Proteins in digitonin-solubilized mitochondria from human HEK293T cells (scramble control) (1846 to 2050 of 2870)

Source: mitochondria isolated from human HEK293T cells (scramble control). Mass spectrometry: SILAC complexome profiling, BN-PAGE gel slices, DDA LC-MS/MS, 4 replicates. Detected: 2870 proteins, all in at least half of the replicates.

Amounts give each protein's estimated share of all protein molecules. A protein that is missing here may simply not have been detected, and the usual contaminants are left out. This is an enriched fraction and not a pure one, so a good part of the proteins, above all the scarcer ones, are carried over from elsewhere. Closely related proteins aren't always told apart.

rank,gene,description,share (ppm),detected in,known location
1846,ITGA5,Integrin alpha-5,14,4/4,cell membrane and cell junction
1847,RAB27A,Ras-related protein Rab-27A,14,4/4,membrane and melanosome
1848,BNIP1,Vesicle transport protein SEC20,14,4/4,endoplasmic reticulum and mitochondrion
1849,LAMC1,Laminin subunit gamma-1,14,4/4,secreted and extracellular space
1850,GIPC1,PDZ domain-containing protein GIPC1,14,4/4,cytoplasm and membrane
1851,GNB4,G protein subunit beta 4,14,4/4,
1852,DYNLT1,Dynein light chain Tctex-type 1,14,4/4,Golgi and cytoplasm
1853,CYP20A1,Cytochrome P450 family 20 subfamily A member 1,14,4/4,
1854,CYSTM1,Cysteine-rich and transmembrane domain-containing protein 1,14,4/4,membrane
1855,API5,Apoptosis inhibitor 5,14,4/4,nucleus and cytoplasm
1856,ALKBH1,Nucleic acid dioxygenase ALKBH1,14,4/4,nucleus and mitochondrion
1857,OS9,Protein OS-9,14,4/4,endoplasmic reticulum
1858,LMBR1,Limb development membrane protein 1,14,4/4,
1859,MIGA1,Mitoguardin 1,14,4/4,
1860,ITPR2,"Inositol 1,4,5-trisphosphate-gated calcium channel ITPR2",14,4/4,endoplasmic reticulum and cytoplasmic vesicle
1861,TMEM106B,Transmembrane protein 106B,14,4/4,late endosome membrane and lysosome
1862,A0A1W2PNV4,Actin-related protein 2/3 complex subunit 1A,14,4/4,
1863,APLP2,Amyloid beta precursor like protein 2,14,4/4,cell membrane and nucleus
1864,GABARAP,GABA type A receptor-associated protein,14,4/4,
1865,PSMB6,Proteasome subunit beta type-6,14,4/4,cytoplasm and nucleus
1866,AP2A1,AP-2 complex subunit alpha-1,14,4/4,cell membrane and membrane
1867,DESI2,Deubiquitinase DESI2,14,4/4,cytoplasm
1868,FAM98A,Protein FAM98A,14,4/4,
1869,ROCK2,Rho-associated protein kinase 2,13,4/4,cytoplasm and cell membrane
1870,PSMD3,26S proteasome non-ATPase regulatory subunit 3,13,4/4,
1871,CAPN3,Calpain-3,13,4/4,
1872,FNDC3A,Fibronectin type-III domain-containing protein 3A,13,4/4,Golgi
1873,SLC37A3,Sugar phosphate exchanger 3,13,4/4,endoplasmic reticulum and lysosome
1874,SCFD2,Sec1 family domain-containing protein 2,13,4/4,
1875,RBBP7,"RB binding protein 7, chromatin remodeling factor",13,4/4,
1876,GTPBP6,Putative GTP-binding protein 6,13,4/4,
1877,AMFR,E3 ubiquitin-protein ligase AMFR,13,4/4,endoplasmic reticulum
1878,STRN3,Striatin-3,13,4/4,cytoplasm and membrane
1879,GGCT,Gamma-glutamylcyclotransferase,13,4/4,
1880,TMEM179B,Transmembrane protein 179B,13,4/4,membrane
1881,LSR,Lipolysis stimulated lipoprotein receptor,13,4/4,
1882,IDE,Insulin degrading enzyme,13,4/4,
1883,RSL1D1,Ribosomal L1 domain containing 1,13,4/4,
1884,KIF14,Kinesin-like protein KIF14,13,4/4,nucleus and cytoplasm
1885,PPP2R1A,Serine/threonine-protein phosphatase 2A 65 kDa regulatory subunit A alpha isoform,13,4/4,cytoplasm and nucleus
1886,VMA22,Vacuolar ATPase assembly protein VMA22,13,4/4,endosome and lysosome
1887,GDE1,Glycerophosphodiester phosphodiesterase 1,13,4/4,cell membrane and cytoplasmic vesicle membrane
1888,GLRX3,Glutaredoxin-3,13,4/4,cytoplasm and cytosol
1889,BTN2A1,Butyrophilin subfamily 2 member A1,13,4/4,membrane
1890,RAB32,Ras-related protein Rab-32,13,4/4,mitochondrion and cytoplasmic vesicle
1891,CXADR,Coxsackievirus and adenovirus receptor,13,4/4,cell membrane and basolateral cell membrane
1892,FAM241B,Protein FAM241B,13,4/4,membrane
1893,CHCHD4,Mitochondrial intermembrane space import and assembly protein 40,12,4/4,mitochondrion
1894,ABCE1,ATP-binding cassette sub-family E member 1,12,4/4,cytoplasm and mitochondrion
1895,NIT1,Deaminated glutathione amidase,12,4/4,mitochondrion and cytoplasm
1896,RNPEP,Aminopeptidase B,12,4/4,secreted
1897,ACADL,"Long-chain specific acyl-CoA dehydrogenase, mitochondrial",12,4/4,mitochondrion
1898,DCTN2,Dynactin subunit 2,12,4/4,
1899,PDSS1,All trans-polyprenyl-diphosphate synthase PDSS1,12,4/4,mitochondrion
1900,HEXB,beta-N-acetylhexosaminidase,12,4/4,
1901,RDX,Radixin,12,4/4,
1902,SLC18B1,MFS-type transporter SLC18B1,12,4/4,cytoplasmic vesicle and secretory vesicle membrane
1903,DCUN1D5,DCN1-like protein,12,4/4,
1904,PDLIM1,PDZ and LIM domain protein 1,12,4/4,cytoplasm and cytoskeleton
1905,BLMH,Bleomycin hydrolase,12,4/4,cytoplasm and cytoplasmic granule
1906,SLC44A2,Choline transporter-like protein 2,12,4/4,cell membrane and mitochondrion
1907,TOMM34,Mitochondrial import receptor subunit TOM34,12,4/4,cytoplasm and mitochondrion
1908,DDX21,RNA helicase,12,4/4,
1909,ABCF2,ATP-binding cassette sub-family F member 2,12,4/4,
1910,RCC2,Protein RCC2,12,4/4,nucleus and nucleolus
1911,CAPZA1,F-actin-capping protein subunit alpha-1,12,4/4,cytoplasm and cytoskeleton
1912,TXN2,"Thioredoxin, mitochondrial",12,4/4,mitochondrion
1913,C15orf61,Uncharacterized protein C15orf61,12,4/4,secreted
1914,EIF4G1,Eukaryotic translation initiation factor 4 gamma 1,12,4/4,cytoplasm and nucleus
1915,KLC2,Kinesin light chain 2,12,4/4,cytoplasm and cytoskeleton
1916,RAB9B,Ras-related protein Rab-9B,12,4/4,cell membrane and cytoplasmic vesicle
1917,SLC38A7,Sodium-coupled neutral amino acid transporter 7,12,4/4,lysosome and cell projection
1918,ABHD14B,Putative protein-lysine deacylase ABHD14B,12,4/4,cytoplasm and nucleus
1919,SLC26A2,Sulfate transporter,12,4/4,cell membrane and apical cell membrane
1920,OGFOD3,2-oxoglutarate and iron-dependent oxygenase domain-containing protein 3,12,4/4,membrane
1921,CPNE3,Copine-3,12,4/4,nucleus and cytoplasm
1922,YRDC,Threonylcarbamoyl-AMP synthase,12,4/4,cytoplasm and mitochondrion
1923,SRP9,Signal recognition particle 9 kDa protein,12,4/4,cytoplasm
1924,POGLUT2,Protein O-glucosyltransferase 2,12,4/4,endoplasmic reticulum
1925,ITGB6,Integrin beta,12,4/4,
1926,BPNT2,"Golgi-resident adenosine 3',5'-bisphosphate 3'-phosphatase",12,4/4,Golgi
1927,TXNDC16,Thioredoxin domain-containing protein 16,12,4/4,secreted and endoplasmic reticulum
1928,EMB,Embigin,12,4/4,cell membrane and synapse
1929,ITPR3,"Inositol 1,4,5-trisphosphate-gated calcium channel ITPR3",12,4/4,endoplasmic reticulum and cytoplasmic vesicle
1930,PIGG,"GPI ethanolamine phosphate transferase 2, catalytic subunit",12,4/4,endoplasmic reticulum
1931,SRSF1,Serine/arginine-rich splicing factor 1,11,4/4,
1932,PABPC4,Polyadenylate-binding protein,11,4/4,
1933,YTHDF2,YTH domain-containing family protein 2,11,4/4,cytoplasm and cytosol
1934,SLC41A3,Solute carrier family 41 member 3,11,4/4,mitochondrion
1935,FBL,Fibrillarin,11,4/4,
1936,ADISSP,Adipose-secreted signaling protein,11,4/4,secreted
1937,HMGA1,High mobility group protein HMG-I/HMG-Y,11,4/4,nucleus and chromosome
1938,AGPAT5,1-acyl-sn-glycerol-3-phosphate acyltransferase epsilon,11,4/4,endoplasmic reticulum and nucleus
1939,MCTS1,Malignant T-cell-amplified sequence 1,11,4/4,cytoplasm
1940,EIF3I,Eukaryotic translation initiation factor 3 subunit I,11,4/4,cytoplasm
1941,PLPP3,Phospholipid phosphatase 3,11,4/4,cell membrane and basolateral cell membrane
1942,EIF3E,Eukaryotic translation initiation factor 3 subunit E,11,4/4,cytoplasm and nucleus
1943,OSTF1,Osteoclast-stimulating factor 1,11,4/4,cytoplasm
1944,PEX16,Peroxisomal membrane protein PEX16,11,4/4,peroxisome
1945,CCDC127,Coiled-coil domain-containing protein 127,11,4/4,
1946,PPTC7,Protein phosphatase PTC7 homolog,11,4/4,mitochondrion
1947,TMEM115,Transmembrane protein 115,11,4/4,Golgi
1948,MTFR1L,Mitochondrial fission regulator 1-like,11,4/4,mitochondrion
1949,NDUFB2,"NADH dehydrogenase [ubiquinone] 1 beta subcomplex subunit 2, mitochondrial",11,2/4,
1950,MAT2A,S-adenosylmethionine synthase isoform type-2,11,4/4,
1951,TPBG,Trophoblast glycoprotein,11,4/4,cell membrane
1952,ZDHHC5,Palmitoyltransferase ZDHHC5,11,4/4,cell membrane and synapse
1953,PPP2CA,Serine/threonine-protein phosphatase 2A catalytic subunit alpha isoform,11,4/4,cytoplasm and nucleus
1954,PKMYT1,"Protein kinase, membrane associated tyrosine/threonine 1",11,4/4,
1955,RAB2B,Ras-related protein Rab-2B,11,4/4,cell membrane and endoplasmic reticulum
1956,DSTN,"Destrin, actin depolymerizing factor",11,3/4,
1957,FPGS,"Folylpolyglutamate synthase, mitochondrial",11,4/4,mitochondrion and cytoplasm
1958,VPS29,Vacuolar protein sorting-associated protein 29,11,4/4,
1959,TM9SF1,Transmembrane 9 superfamily member,11,4/4,
1960,LIPT2,"Octanoyl-[acyl-carrier-protein]:protein N-octanoyltransferase LIPT2, mitochondrial",11,4/4,mitochondrion
1961,LTA4H,Leukotriene A-4 hydrolase,11,4/4,cytoplasm
1962,MIEF1,Mitochondrial elongation factor 1,11,4/4,
1963,EHD4,EH domain-containing protein 4,11,4/4,early endosome membrane and recycling endosome membrane
1964,MAP4K4,Mitogen-activated protein kinase kinase kinase kinase 4,11,4/4,
1965,SLC15A4,Solute carrier family 15 member 4,11,4/4,lysosome and endosome membrane
1966,MRM2,"rRNA methyltransferase 2, mitochondrial",11,4/4,mitochondrion
1967,SLC4A7,Sodium bicarbonate cotransporter 3,11,4/4,basolateral cell membrane and apical cell membrane
1968,SLC52A2,Riboflavin transporter,11,4/4,
1969,SIRT5,"NAD-dependent protein deacylase sirtuin-5, mitochondrial",11,4/4,
1970,ABHD16A,Phosphatidylserine lipase ABHD16A,11,4/4,membrane
1971,PRKRA,Interferon-inducible double-stranded RNA-dependent protein kinase activator A,11,4/4,cytoplasm and perinuclear region
1972,PRELID1,"PRELI domain-containing protein 1, mitochondrial",11,4/4,mitochondrion
1973,STK26,Serine/threonine kinase 26,11,4/4,
1974,VTI1B,Vesicle transport through interaction with t-SNAREs 1B,11,4/4,
1975,ARPC3,Actin-related protein 2/3 complex subunit 3,11,4/4,cytoplasm and cytoskeleton
1976,SLC25A46,Mitochondrial outer membrane protein SLC25A46,10,4/4,mitochondrion
1977,EIF3C,Eukaryotic translation initiation factor 3 subunit C,10,4/4,cytoplasm
1978,CNNM4,Metal transporter CNNM4,10,4/4,cell membrane
1979,PDSS2,All trans-polyprenyl-diphosphate synthase PDSS2,10,4/4,mitochondrion
1980,TIAL1,Nucleolysin TIAR,10,4/4,nucleus and cytoplasm
1981,DDX19A,DEAD-box helicase 19A,10,4/4,
1982,MRPL52,Large ribosomal subunit protein mL52,10,4/4,mitochondrion
1983,HNRNPF,Heterogeneous nuclear ribonucleoprotein F,10,4/4,nucleus and nucleoplasm
1984,TMEM237,Transmembrane protein 237,10,4/4,membrane and cell projection
1985,CASK,Peripheral plasma membrane protein CASK,10,4/4,nucleus and cytoplasm
1986,TAPT1,Transmembrane anterior posterior transformation protein 1 homolog,10,4/4,cytoplasm and cytoskeleton
1987,TLCD4,TLC domain-containing protein 4,10,4/4,membrane
1988,CARHSP1,Calcium-regulated heat-stable protein 1,10,4/4,cytoplasm and p-body
1989,STK11IP,Serine/threonine-protein kinase 11-interacting protein,10,4/4,cytoplasm
1990,PRKCD,Protein kinase C delta type,10,4/4,cytoplasm and perinuclear region
1991,CDKAL1,Threonylcarbamoyladenosine tRNA methylthiotransferase,10,4/4,endoplasmic reticulum
1992,NAA50,"N-alpha-acetyltransferase 50, NatE catalytic subunit",10,4/4,
1993,TIMM8B,Mitochondrial import inner membrane translocase subunit Tim8 B,10,4/4,mitochondrion
1994,PRMT5,Protein arginine N-methyltransferase 5,10,4/4,cytoplasm and nucleus
1995,DPP3,Dipeptidyl peptidase 3,10,4/4,
1996,POMK,Protein O-mannose kinase,10,4/4,
1997,TP53,Cellular tumor antigen p53,10,4/4,
1998,OSGEPL1,"tRNA N6-adenosine threonylcarbamoyltransferase, mitochondrial",10,4/4,mitochondrion
1999,PEX13,Peroxisomal membrane protein PEX13,10,4/4,peroxisome
2000,MFGE8,Milk fat globule EGF and factor V/VIII domain containing,10,4/4,
2001,RETSAT,"All-trans-retinol 13,14-reductase",10,4/4,endoplasmic reticulum
2002,S100A8,Protein S100-A8,10,4/4,secreted and cytoplasm
2003,NUP43,Nucleoporin Nup43,9.9,4/4,chromosome and centromere
2004,DNAJC30,"DnaJ homolog subfamily C member 30, mitochondrial",9.9,4/4,mitochondrion
2005,CDC5L,Cell division cycle 5-like protein,9.9,4/4,nucleus and cytoplasm
2006,RINT1,RAD50-interacting protein 1,9.9,4/4,cytoplasm and endoplasmic reticulum
2007,ABRACL,Costars family protein ABRACL,9.8,3/4,
2008,COPA,Coatomer subunit alpha,9.8,4/4,cytoplasm and Golgi
2009,GDI1,Rab GDP dissociation inhibitor alpha,9.8,4/4,cytoplasm and Golgi
2010,NDUFAF6,NADH:ubiquinone oxidoreductase complex assembly factor 6,9.8,4/4,
2011,MLYCD,"Malonyl-CoA decarboxylase, mitochondrial",9.8,4/4,cytoplasm and mitochondrion
2012,MFSD10,Major facilitator superfamily domain-containing protein 10,9.8,4/4,nucleus and cell membrane
2013,DTNA,Dystrobrevin alpha,9.7,4/4,
2014,BLVRB,Flavin reductase (NADPH),9.6,4/4,cytoplasm
2015,BTD,Biotinidase,9.6,4/4,secreted and extracellular space
2016,SELENOS,Selenoprotein S,9.5,4/4,endoplasmic reticulum and cytoplasm
2017,HDGF,Hepatoma-derived growth factor,9.5,4/4,nucleus and cytoplasm
2018,SLC25A16,Solute carrier family 25 member 16,9.5,4/4,mitochondrion
2019,RAB3A,Ras-related protein Rab-3A,9.5,4/4,cytoplasm and cytosol
2020,DGAT1,Diacylglycerol O-acyltransferase 1,9.5,4/4,
2021,SNCA,Alpha-synuclein,9.4,4/4,
2022,CD99L2,CD99 molecule like 2,9.4,4/4,
2023,SEC61A2,SEC61 translocon subunit alpha 2,9.4,4/4,
2024,ECE1,Endothelin converting enzyme 1,9.4,4/4,
2025,PSMD8,26S proteasome non-ATPase regulatory subunit 8,9.4,4/4,
2026,MCAM,Cell surface glycoprotein MUC18,9.3,4/4,membrane
2027,PICALM,Phosphatidylinositol-binding clathrin assembly protein,9.3,4/4,cell membrane and membrane
2028,CLCN3,Chloride channel protein,9.3,4/4,
2029,BLVRA,Biliverdin reductase A,9.3,4/4,cytoplasm and cytosol
2030,PACC1,Proton-activated chloride channel,9.3,4/4,cell membrane
2031,GRAMD1A,GRAM domain containing 1A,9.3,4/4,
2032,UBE2K,Ubiquitin-conjugating enzyme E2 K,9.3,4/4,cytoplasm
2033,DUSP3,Dual specificity protein phosphatase 3,9.2,4/4,nucleus and cytoplasm
2034,SRP68,Signal recognition particle subunit SRP68,9.2,4/4,cytoplasm and nucleus
2035,KIAA2013,Uncharacterized protein KIAA2013,9.2,4/4,membrane
2036,TRUB2,"Pseudouridylate synthase TRUB2, mitochondrial",9.2,4/4,mitochondrion
2037,PSMC6,"Proteasome 26S subunit, ATPase 6",9.2,4/4,
2038,RRAS2,Ras-related protein R-Ras2,9.1,4/4,cell membrane and Golgi
2039,RPA3,Replication protein A3,9.1,4/4,
2040,RBFA,"Putative ribosome-binding factor A, mitochondrial",9.1,4/4,mitochondrion
2041,DPY19L1,Dpy-19 like C-mannosyltransferase 1,9,4/4,
2042,REEP4,Receptor expression-enhancing protein,8.9,4/4,
2043,ACBD5,Acyl-CoA-binding domain-containing protein 5,8.9,4/4,
2044,NENF,Neudesin,8.9,4/4,secreted and extracellular space
2045,WARS1,"Tryptophan--tRNA ligase, cytoplasmic",8.9,4/4,cytoplasm
2046,SLMAP,Sarcolemmal membrane-associated protein,8.9,4/4,cell membrane and sarcolemma
2047,NIT2,Omega-amidase NIT2,8.8,4/4,cytoplasm
2048,TRIT1,tRNA isopentenyltransferase 1,8.8,4/4,
2049,ITGA6,Integrin subunit alpha 6,8.8,4/4,
2050,DENR,Density-regulated protein,8.8,4/4,cytoplasm